**SCO1788, GCN5-related N-acetyltransferase-like domain-containing protein in Streptomyces coelicolor**

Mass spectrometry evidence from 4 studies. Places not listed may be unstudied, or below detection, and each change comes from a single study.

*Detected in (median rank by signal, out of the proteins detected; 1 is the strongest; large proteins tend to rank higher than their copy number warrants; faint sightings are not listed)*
cultured cells	#750 of 1800 (3 studies, 720 to 800)

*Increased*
strain 9H1A vs wild type [Streptomyces coelicolor colonies grown on SFM agar]: 2-fold (n=3)
strain 9H1B vs wild type [Streptomyces coelicolor colonies grown on SFM agar]: 1.5-fold (n=3)